## Homo sapiens SULT1A4 (Sulfotransferase 1A4) [P0DMN0]

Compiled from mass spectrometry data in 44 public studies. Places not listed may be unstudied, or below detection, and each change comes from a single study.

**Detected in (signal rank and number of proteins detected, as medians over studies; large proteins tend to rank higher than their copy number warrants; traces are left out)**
AsPC-1 cells  #280 of 2500 (1 study)
HPAF-II cells  #660 of 2700 (3 studies, 590 to 1400)
Capan-2 cells  #930 of 3700 (2 studies, 580 to 1300)
OECM-1 cells  #1500 of 6700 (1 study)
spleen  #1200 of 3200 (1 study)
mammary xenograft tumor (Homo sapiens with Mus musculus)  #2100 of 8300 (1 study)
pancreatic stroma  #1700 of 5300 (1 study)
blood platelets  #1300 of 3000 (2 studies, 640 to 2000)
pancreatic ductal adenocarcinoma xenograft (Homo sapiens with Mus musculus)  #1300 of 2800 (1 study)
CFPAC-1 cells  #1200 of 2300 (1 study)
dermal microvascular endothelial cells  #2000 of 6500 (1 study)
pancreatic islets  #1800 of 4700 (1 study)
exocrine pancreas parenchyma  #2100 of 5900 (1 study)
mitral valve  #1500 of 3000 (1 study)
BeWo b30 cells  #1800 of 4000 (1 study)
A549 cells (Homo sapiens with Human adenovirus C serotype 5)  #2200 of 5600 (1 study)
colorectal cancer organoids  #1800 of 3700 (2 studies, 630 to 3100)
pericytes (Homo sapiens with Severe acute respiratory syndrome coronavirus 2)  #2600 of 6500 (1 study)
pericytes (Homo sapiens with Human immunodeficiency virus 1 with Severe acute respiratory syndrome coronavirus 2)  #2700 of 6500 (1 study)
pancreatic duct-like organoids  #2200 of 4200 (1 study)
intestine  #1800 of 2600 (1 study)
pericytes  #2900 of 6500 (1 study)
placental villi  #2100 of 3200 (1 study)
placental villi (Homo sapiens with Zika virus)  #2200 of 3200 (1 study)
A549-ACE2 cells (Homo sapiens with Severe acute respiratory syndrome coronavirus 2)  #3000 of 6300 (1 study)
liver  #2600 of 4300 (2 studies, 2400 to 2800)
A549-ACE2 cells  #3300 of 6300 (1 study)
HCT116 cells  #3400 of 6700 (5 studies, 1600 to 6200)
SK-BR-3 cells  #3100 of 5600 (1 study)
urinary bladder  #2800 of 4600 (1 study)
DLD-1 cells  #2600 of 3800 (1 study)
MDA-MB-468 cells  #4600 of 11000 (1 study)
MCF-7 cells  #3600 of 6600 (3 studies, 1100 to 4800)
LS180 cells  #4900 of 11000 (1 study)
Caco-2 cells (Homo sapiens with Severe acute respiratory syndrome coronavirus 2)  #3800 of 5900 (2 studies, 2400 to 5100)
placenta barrier model  #4100 of 7000 (1 study)
luminal progenitor cells  #4000 of 5800 (1 study)
Caco-2 cells  #4600 of 6800 (3 studies, 2500 to 5100)
LM2 cells  #4800 of 7100 (1 study)
HT-1080 cells  #5500 of 8200 (1 study)
SNU-C5 cells (Homo sapiens with Escherichia coli)  #6300 of 9100 (1 study)
Huh7 cells  #7000 of 11000 (1 study)

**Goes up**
human Calu-3 cells; SARS-CoV-2 infection (24 h) vs mock: 1.6× (n=3)
human MDA-MB-231 breast cancer cells; palbociclib (7 days) vs DMSO, in serum-containing medium: 2.4× (n=2)
human MDA-MB-231 breast cancer cells; palbociclib (7 days) vs DMSO, serum-free medium for the last 24 h: 1.6× (n=3)
primary human myotubes differentiated in culture from skeletal muscle myoblasts in serum-free medium; IGF1 supplementation vs none, day 7 of differentiation: 3.9× (n=4)

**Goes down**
formalin-fixed paraffin-embedded liver tissue from patients with hepatocellular carcinoma; lymphocyte-rich hepatocellular carcinoma vs adjacent normal tissue: 2× (n=13)
primary human myotubes differentiated in culture from skeletal muscle myoblasts in serum-free medium; day 10 vs day 1 of differentiation, without IGF1: 2.3× (n=4)
uterine fibroid tissue from women undergoing surgery vs uterine myometrium tissue from women undergoing surgery for uterine fibroids; fibroid vs myometrium: 1.5× (n=39)